# Sardh (Sarcosine dehydrogenase, mitochondrial) in Mus musculus

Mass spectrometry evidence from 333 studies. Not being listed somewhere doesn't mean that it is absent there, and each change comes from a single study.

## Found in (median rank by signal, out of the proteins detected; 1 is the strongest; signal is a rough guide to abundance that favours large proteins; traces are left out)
- hepatocytes [#50 of 3900 (5 studies, 35 to 650)]
- liver [#68 of 4300 (99 studies, middle half 41 to 120)]
- kidney [#180 of 4600 (29 studies, middle half 110 to 240)]
- primary hepatocytes [#200 of 4900 (2 studies, 77 to 320)]
- kidney cortex [#120 of 1700 (2 studies, 62 to 190)]
- kidney tubules [#290 of 6100 (2 studies, 220 to 350)]
- pancreas [#290 of 2700 (5 studies, 220 to 520)]
- kidney (Mus musculus with Mouse kidney parvovirus) [#260 of 2100 (1 study)]
- abscess interface (Mus musculus with Staphylococcus aureus) [#450 of 2200 (1 study)]
- reprogrammed hepatocytes [#660 of 3800 (1 study)]
- kidney abscess (Mus musculus with Staphylococcus aureus) [#500 of 2100 (1 study)]
- glomerulus [#740 of 4200 (5 studies, 410 to 2900)]
- kidney glomerulus [#1100 of 8800 (1 study)]
- sublingual gland [#750 of 3900 (1 study)]
- liver sinusoidal endothelial cells [#1000 of 6500 (1 study)]
- submandibular gland [#830 of 3900 (1 study)]
- forebrain [#1200 of 7600 (1 study)]
- glomeruli [#1400 of 9700 (1 study)]
- lung fibroblasts [#1400 of 7100 (1 study)]
- NSC-34 cells [#1400 of 6300 (1 study)]
- back skin dermis [#770 of 1900 (1 study)]
- neural stem cells [#1200 of 4000 (1 study)]
- thalamus [#1800 of 8800 (1 study)]
- thoracic aorta [#1700 of 7900 (1 study)]
- cancer-associated fibroblasts [#1500 of 5500 (1 study)]
- subcutaneous adipose tissue [#1600 of 6200 (2 studies, 1500 to 1700)]
- visceral adipose tissue [#1600 of 6300 (2 studies, 1400 to 1800)]
- mesangial cells [#1200 of 3500 (1 study)]
- Y1 cells [#1200 of 3400 (1 study)]
- cortical cultures (Mus musculus with Human alphaherpesvirus 1) [#1400 of 4100 (1 study)]
- ear dermis [#980 of 2000 (1 study)]
- B16-F10 cells [#2000 of 7400 (1 study)]
- GT1-7 cells [#1500 of 4200 (1 study)]
- midbrain [#1700 of 5100 (1 study)]
- cortical cultures [#1500 of 4200 (1 study)]
- EpH4 cells [#1000 of 1800 (1 study)]
- fibroblasts [#2000 of 6400 (2 studies, 1500 to 2500)]
- dorsal root ganglion [#2200 of 7900 (3 studies, 1600 to 4300)]
- cortical astrocytes [#2100 of 6500 (1 study)]
- epididymal white adipose tissue [#1900 of 4800 (5 studies, 1300 to 2100)]
- podocytes [#2100 of 5500 (2 studies, 1900 to 2300)]
- renal proximal tubule cells [#1300 of 2000 (1 study)]
- gonadal white adipocytes [#2500 of 7600 (1 study)]
- intestine [#1900 of 4500 (3 studies, 880 to 4800)]
- brain endothelial cells [#1900 of 4300 (5 studies, 1600 to 3200)]
- lung tumor [#2100 of 5500 (1 study)]
- astrocytes [#2400 of 6800 (2 studies, 930 to 3900)]
- gonadal adipose tissue [#2300 of 6400 (1 study)]
- circle of Willis [#1900 of 4000 (1 study)]
- superior mesenteric artery [#1500 of 2400 (1 study)]
- retina [#2600 of 7500 (2 studies, 2100 to 3100)]
- primary neurons [#2900 of 9200 (1 study)]
- testis [#2800 of 8400 (5 studies, 2200 to 5200)]
- sperm [#2100 of 4700 (2 studies, 1200 to 3100)]
- MEF cells [#2200 of 5100 (1 study)]
- fetal liver HSPCs [#1900 of 3800 (1 study)]
- aorta [#2100 of 4400 (3 studies, 1800 to 2100)]
- sciatic nerve [#2600 of 6700 (4 studies, 2200 to 3200)]
- lymph node fibroblastic reticular cells [#1700 of 2800 (1 study)]
- pancreatic islets [#2700 of 7000 (2 studies, 1600 to 3800)]
- hypothalamus [#2600 of 6300 (5 studies, 2300 to 3700)]
- spleen [#3000 of 8200 (4 studies, 1200 to 5400)]
- glomerular endothelial cells [#2100 of 4000 (1 study)]
- brown adipose tissue [#2300 of 4700 (8 studies, middle half 2000 to 2600)]
- subcutaneous white adipose tissue [#2600 of 6100 (3 studies, 2600 to 2700)]
- peritoneal macrophages [#2800 of 6800 (1 study)]
- stomach [#3000 of 7400 (2 studies, 2300 to 3600)]
- quadriceps muscle [#1900 of 3100 (1 study)]
- spinal cord [#2100 of 3500 (3 studies, 2000 to 2200)]
- cerebral cortex [#2900 of 7000 (5 studies, 810 to 4600)]
- proximal colon [#2800 of 5900 (1 study)]
- Neuro-2a cells [#3000 of 6900 (3 studies, 1500 to 3400)]
- ovary [#3100 of 6900 (2 studies, 3000 to 3100)]
- brain [#2900 of 6000 (21 studies, middle half 2400 to 3300)]
- adipose tissue [#3000 of 6500 (1 study)]
- microglia [#3300 of 7400 (3 studies, 1800 to 4300)]
- prefrontal cortex [#3000 of 6200 (1 study)]
- mixed forebrain culture [#2300 of 3300 (1 study)]
- heart [#2800 of 4700 (5 studies, 1400 to 3700)]
- calvarial osteoblasts [#2800 of 4800 (1 study)]
- tenocytes [#3200 of 6200 (1 study)]
- olfactory bulb [#2500 of 3600 (1 study)]
- lung [#3300 of 6300 (11 studies, middle half 2600 to 4100)]
- striatum [#3500 of 7200 (4 studies, 2400 to 4200)]
- cerebellum [#3300 of 6300 (6 studies, 1900 to 4100)]
- heart left ventricle [#3000 of 5100 (2 studies, 2700 to 3300)]
- hippocampal neurons [#3600 of 7300 (2 studies, 3400 to 3800)]
- embryonic fibroblasts [#3600 of 6900 (10 studies, middle half 3100 to 3800)]
- nucleus accumbens [#3100 of 5400 (1 study)]
- cardiomyocytes [#3300 of 5800 (2 studies, 2600 to 3900)]
- dentate gyrus [#3000 of 4700 (1 study)]
- hepatoma cells [#4000 of 8600 (1 study)]
- distal colon [#3400 of 6000 (1 study)]
- NIH-3T3 cells [#3100 of 4900 (1 study)]
- B16 cells [#3300 of 5600 (1 study)]
- skeletal muscle [#3600 of 6600 (2 studies, 1400 to 5800)]
- spinal cord stem cell cultures [#3900 of 7700 (1 study)]
- N9 microglia [#3700 of 6300 (1 study)]
- diaphragm [#3700 of 6100 (1 study)]
- hippocampus [#3900 of 6600 (12 studies, middle half 3100 to 4200)]
- large intestine [#4200 of 7300 (1 study)]
- bEnd.3 cells [#3700 of 5300 (2 studies, 3600 to 3900)]
- mIMCD3 cells [#3800 of 5400 (1 study)]
- intestinal epithelial cells [#4500 of 7300 (1 study)]
- cardiac outflow tract [#4200 of 6200 (1 study)]
- mammary xenograft tumor (Homo sapiens with Mus musculus) [#4800 of 8100 (1 study)]
- ileum [#4300 of 6100 (1 study)]
- neuroblastoma tumor [#5000 of 8200 (2 studies, 4300 to 5800)]
- colon epithelial cells [#4900 of 7300 (2 studies, 4500 to 5300)]
- colon [#5700 of 8800 (1 study)]

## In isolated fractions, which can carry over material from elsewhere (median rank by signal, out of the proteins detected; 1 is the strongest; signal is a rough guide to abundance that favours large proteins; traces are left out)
- primary hepatocytes, insoluble fraction [#7 of 2200 (1 study)]
- liver, cytoplasm [#23 of 6600 (1 study)]
- liver, nuclear extract [#24 of 6500 (1 study)]
- liver, extracellular vesicles [#11 of 1400 (1 study)]
- liver, mitochondria [#24 of 1600 (9 studies, middle half 17 to 55)]
- kidney tubular epithelial cells, mitochondria [#29 of 1400 (1 study)]
- kidney, extracted fraction [#57 of 2300 (1 study)]
- liver, extracellular matrix [#83 of 2800 (1 study)]
- liver, membranes [#100 of 3500 (1 study)]
- primary hepatocytes, culture medium [#120 of 2900 (1 study)]
- kidney, mitochondria [#94 of 1100 (2 studies, 74 to 110)]
- hepatocytes, culture medium [#120 of 1400 (1 study)]
- kidney, nuclear extract [#280 of 7200 (1 study)]
- liver, nucleus [#360 of 2800 (1 study)]
- liver, post-nuclear supernatant [#650 of 3800 (1 study)]
- brown adipose tissue, mitochondria [#840 of 4300 (1 study)]
- small intestinal epithelial cells, membranes [#1700 of 6400 (1 study)]
- cerebral cortex, synaptoneurosomes [#2300 of 8600 (1 study)]

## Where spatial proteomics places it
- mitochondrion [liver]

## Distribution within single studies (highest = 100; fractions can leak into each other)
- liver mitochondria 100, kidney mitochondria 20, heart mitochondria 4, brown adipose tissue mitochondria 1
- mesangial cells 100, podocytes 41, glomerular endothelial cells 36
- liver 100, kidney 55, heart 33, lung 32, down to cerebellum 23
- liver 100, kidney 48, brain 11
- kidney 100, lung 1, spleen 1
- liver 100, kidney 29, brain 12
- liver 100, kidney 38, gonadal adipose tissue 4, subcutaneous white adipose tissue 3, down to bone marrow 1
- dorsal spinal cord 100, sciatic nerve 100, dorsal root ganglion 50, paw skin 23

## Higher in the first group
- 8-cell embryo vs 4-cell embryo, in mouse oocytes and preimplantation embryos: 1.8x (n=3)
- adenine-induced chronic kidney disease vs control diet, both vehicle-treated, in tibial bone marrow of adult male C57BL/6JCrl mice: 1.7x (n=5)
- 4 weeks vs 1 week of age, in brain of C57BL/6J mice: 2x (n=9)
- Zbed6 knockout vs wild type, in C2C12 mouse myoblast cells: 1.8x
- Elp3 knockout vs control, both with 50 nM rapamycin, in mouse EPP2 pancreatic cancer cells with doxycycline-induced Cas9: quantified only in Elp3 KO rapamycin (n=5)
- heterozygous Chchd10 mutant knock-in vs wild type, in heart tissue of mice: 1.4x (n=4)
- 4 weeks vs 1 week of age, in kidney of C57BL/6J mice: 4.2x (n=10)
- late 2-cell embryo vs late 1-cell embryo, in mouse oocytes and preimplantation embryos: quantified only in late 2-cell (n=3)
- NPLC0393 vs no NPLC0393, both with CCl4, in liver of male C57BL/6 mice: 1.4x (n=3)
- IMT vs vehicle, both on a chow diet, in liver tissue of adult male C57BL/6N mice on a chow diet: 1.5x (n=3)
- IMT vs vehicle, both on a high-fat diet, in liver tissue of adult male C57BL/6N mice on a high-fat diet: 1.6x (n=3)
- 4 weeks vs 1 week of age, in liver of C57BL/6J mice: 2.7x (n=10)
- p62 T352A knock-in vs p62 wild type, both with hepatocyte Atg7 knockout, in cytoplasmic fraction of livers from 3-month-old C57BL/6 mice: 2.4x
- APP NL-G-F knock-in vs wild type, 12 months old, in CD11b-positive microglia isolated from cerebrum of mice: 1.8x (n=3)
- valinomycin vs vehicle, in mouse NIH-3T3 fibroblasts: 3.4x (n=3)
- 24 h 2D culture of primary hepatocytes vs whole liver, in primary hepatocytes isolated from liver of adult male C57BL/6NTac mice and 2D-cultured vs liver of adult male C57BL/6NTac mice: 2.4x (n=8)
- zileuton vs vehicle gel, both with imiquimod, in back skin of adult mice: 1.6x (n=6)
- dietary restriction vs ad libitum feeding, in small intestinal crypts of young mice: 2.4x (n=4)
- Mov10l1 conditional knockout vs littermate control, in testes of adult mice: 2.7x (n=5)

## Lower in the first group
- high-fat diet vs normal chow diet, in interscapular brown adipose tissue of mice: 2.3x (n=4)
- wild-type C. rodentium-attached cells (6 dpi) vs uninfected, in EpCAM+ colonic epithelial cells sorted from distal colon of C57BL/6 mice: 2.7x (n=3)
- CRM12 C. rodentium-attached cells (6 dpi) vs uninfected, in EpCAM+ colonic epithelial cells sorted from distal colon of C57BL/6 mice: 2.1x (n=3)
- Wdr7 knockout vs control sgRNA, in post-nuclear supernatant of doxycycline-induced Cas9 mouse embryonic fibroblasts: 1.6x (n=4)
- 8 weeks high-fat diet vs 8 weeks regular chow, in epididymal visceral white adipose tissue of mice: 4.6x (n=5)
- 4 weeks high-fat diet then 4 weeks chow vs 8 weeks regular chow, in epididymal visceral white adipose tissue of mice: 3.8x (n=5)
- wild-type Citrobacter rodentium infection vs uninfected, in intestinal epithelial cells isolated from the colon of mice: 1.9x (n=2)
- unilateral ureteral obstruction vs sham operation, in kidney of adult mice: 18x (n=5)
- liver-specific Uox knockout vs control, in kidney of mice with hepatocyte-specific Uox deletion and control mice: 1.9x (n=6)
- DEN-induced tumor vs saline-treated liver, in mitochondria isolated from liver of adult C3H/HeJ mice: 1.7x (n=8)
- DEN-induced tumor vs nontumor tissue of DEN-treated mice, in mitochondria isolated from liver of adult C3H/HeJ mice: 2.5x (n=9)
- hepatocyte-specific HyD-LIR-Venus expression (Alb-Cre) vs HyD-LIR flox/flox control without Cre, in livers of 5-week-old HyD-LIR flox/flox mice: 2x
- Apc/Smad4 intestinal cancer cachexia vs wild-type littermates, females, in liver of C57BL/6N-background mice: 1.6x (n=2)
- Apc/Smad4 intestinal cancer cachexia vs wild-type littermates, males, in liver of C57BL/6N-background mice: 1.6x (n=2)
- SEKI melanoma xenograft cachexia vs tumour-free controls, females, in liver of BALB/c nude mice: 1.6x (n=2)
- MC38 liver metastases vs intact liver, in decellularized and ECM-enriched liver of C57BL/6 mice: 3.6x (n=4)
- Fbxl4 knockout vs wild type, in liver of 1-year-old mice: 1.7x (n=3)
- CCl4 vs olive oil control, in liver of male C57BL/6 mice: 1.7x (n=3)
- MYC-driven hepatocellular carcinoma (MYC on) vs normal liver (MYC off), in liver of LAP-tTA/tetO-MYC mice: 6.7x (n=9)
- NRF1 knockout vs control, in liver of adult C57BL/6 mice: 1.5x (n=12)
- hepatocyte Tsc1 knockout with RagA GTP vs wild type, in livers of adult female mice after 24 h fasting: 1.5x (n=4)
- advanced NASH (fibrotic) vs normal, in liver of mice: 2x (n=8)
- Suox knockout vs wild type, in liver of mice: 1.6x (n=5)
- hepatocyte-specific Atg7 knockout vs control, in cytoplasmic fraction of livers from 3-month-old C57BL/6 mice: 3.1x
- hepatocyte Atg7 knockout with p62 S351A vs control, in cytoplasmic fraction of livers from 3-month-old C57BL/6 mice: 2.3x
- old (24 months) vs young (3 months), in whole lung of C57BL/6 mice: quantified only in young (n=4)
- hormone pellet (8 weeks) vs untreated, in prostate tissue of mice: 3x (n=7)
- imiquimod with vehicle gel vs vehicle gel only, in back skin of adult mice: 5.5x (n=6)

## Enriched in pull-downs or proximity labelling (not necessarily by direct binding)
- HOXA5 pull-down vs IgG control, in chromatin immunoprecipitates from formaldehyde-crosslinked lung of C57BL/6N mice: quantified only in HOXA5 (n=4)

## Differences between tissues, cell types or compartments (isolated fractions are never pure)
- brain capillary fraction vs whole brain lysate, in Mus musculus: 2.5x higher (n=4)
- isolated brain endothelial cells vs full brain tissue, in Mus musculus: 1.9x higher (n=4)
- dorsal spinal cord vs dorsal root ganglia, in Mus musculus: 2x higher (n=6)
- heart vs brown adipose tissue, in Mus musculus mitochondria: 6.2x higher (n=5)
- kidney vs liver, in Mus musculus mitochondria: 4.9x lower (n=5)
- kidney vs brain, in Mus musculus: 4.2x higher (n=2)
- kidney vs brain, in Mus musculus: 2.4x higher (n=2)
- kidney vs liver, ZT4, in Mus musculus nuclear extract: 6.6x lower (n=3)
- kidney vs liver, ZT7, in Mus musculus nuclear extract: 3.4x lower (n=3)
- abscess vs cortex, 4 days post infection, in Mus musculus: 4.1x lower (n=3)
- liver vs heart, in Mus musculus mitochondria: 24x higher (n=5)
- liver vs kidney, in Mus musculus: 1.8x higher (n=4)
- liver vs brain, in Mus musculus: 8.8x higher (n=2)
- pericentric heterochromatin vs whole nuclei, liver, in Mus musculus liver: quantified only in liver nuclei (n=3)
- liver vs brain, in Mus musculus: 8.3x higher (n=2)
- lung vs kidney, in Mus musculus: 2000x lower (n=3)
- lung vs liver, ZT7, in Mus musculus nuclear extract: 140x lower (n=3)
- lung vs liver, ZT10, in Mus musculus nuclear extract: 220x lower (n=3)
- mesangial cells vs endothelial cells, in Mus musculus: 2.4x higher (n=5)